# Protoporphyrinogen oxidase (PPOX), Chlorocebus sabaeus

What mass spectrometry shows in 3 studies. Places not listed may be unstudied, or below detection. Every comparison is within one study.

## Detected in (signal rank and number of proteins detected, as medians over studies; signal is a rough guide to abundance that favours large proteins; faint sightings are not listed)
COS-7 cells  #2900 of 7900 (1 study)
Vero E6 cells (Chlorocebus sabaeus with Severe acute respiratory syndrome coronavirus 2)  #2900 of 5300 (2 studies, 1800 to 4100)
Vero E6 cells  #4100 of 6100 (1 study)